== Mus musculus Ighv1-84 (Immunoglobulin heavy variable 1-84) [P06327] ==

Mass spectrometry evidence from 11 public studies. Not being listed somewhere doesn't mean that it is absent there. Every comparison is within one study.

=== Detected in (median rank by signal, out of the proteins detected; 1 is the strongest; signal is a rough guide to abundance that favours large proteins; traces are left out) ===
- ascites: rank 150 of 1500 (2 studies, 92 to 220)
- blood plasma: rank 210 of 760 (5 studies, 120 to 520)
- urine: rank 1100 of 2000 (1 study)
- subcutaneous adipose tissue: rank 3900 of 6200 (2 studies, 2200 to 5600)
- visceral adipose tissue: rank 4000 of 6300 (2 studies, 2700 to 5300)
- brown adipose tissue: rank 5400 of 7900 (1 study)

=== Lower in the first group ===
- B cells purified from lymph nodes of adult C57BL/6 mice; anti-CD40 + IL-4 (40 h) vs naive: quantified only in naive (n=3)
- B cells purified from lymph nodes of adult C57BL/6 mice; anti-IgM (40 h) vs naive: 6.7x (n=3)
- B cells purified from lymph nodes of adult C57BL/6 mice; anti-IgM + anti-CD40 (40 h) vs naive: 4.1x (n=3)
- B cells purified from lymph nodes of adult C57BL/6 mice; anti-IgM + anti-CD40 + IL-4 (40 h) vs naive: 6.2x (n=3)
- B cells purified from lymph nodes of adult C57BL/6 mice; anti-IgM + IL-4 (40 h) vs naive: quantified only in naive (n=3)
- blood plasma of UM-HET3 mice; rapamycin vs control: 2x (n=26)